**PACSIN2 (Protein kinase C and casein kinase substrate in neurons 2), Bos taurus [Q1RMR9]**

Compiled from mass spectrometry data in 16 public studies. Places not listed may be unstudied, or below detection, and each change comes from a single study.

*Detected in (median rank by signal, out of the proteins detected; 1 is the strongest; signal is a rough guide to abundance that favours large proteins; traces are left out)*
testis — #250 of 4400 (1 study)
blastocyst — #300 of 2200 (2 studies, 270 to 340)
8-12 cell embryo — #280 of 1600 (1 study)
submandibular gland — #430 of 3100 (1 study)
4-6 cell embryo — #360 of 1600 (1 study)
embryo — #370 of 1700 (1 study)
kidney — #680 of 5200 (1 study)
arcuate nucleus — #660 of 4300 (1 study)
MDBK cells (Bos taurus with Caprine alphaherpesvirus 1) — #700 of 3100 (1 study)
MDBK cells — #730 of 3100 (1 study)
endometrial epithelial cells — #550 of 1700 (1 study)
rumen epithelium — #740 of 3000 (1 study)
myoblasts — #1100 of 4800 (1 study)
anterior pituitary — #1300 of 3800 (1 study)
corpus luteum — #950 of 1700 (1 study)
granulosa cells — #1900 of 4100 (1 study)

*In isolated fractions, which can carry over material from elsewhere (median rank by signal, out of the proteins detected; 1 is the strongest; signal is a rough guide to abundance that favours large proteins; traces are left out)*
oviduct, decellularized extracellular matrix — #720 of 2500 (1 study)

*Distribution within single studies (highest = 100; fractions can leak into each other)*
oviduct decellularized extracellular matrix 100, endometrium decellularized extracellular matrix 90, ovarian medulla decellularized extracellular matrix 56, ovarian cortex decellularized extracellular matrix 35

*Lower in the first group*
conventional differentiation medium vs undifferentiated myoblasts in myoblast medium — primary bovine myoblast lines derived from skeletal muscle and expanded in culture — 1.5x (n=2)

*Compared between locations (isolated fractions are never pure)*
outer cortex region 1 vs outer cortex region 2 — soluble fraction of lens cortex fiber cells from bovine lenses — 1.6x higher (n=4)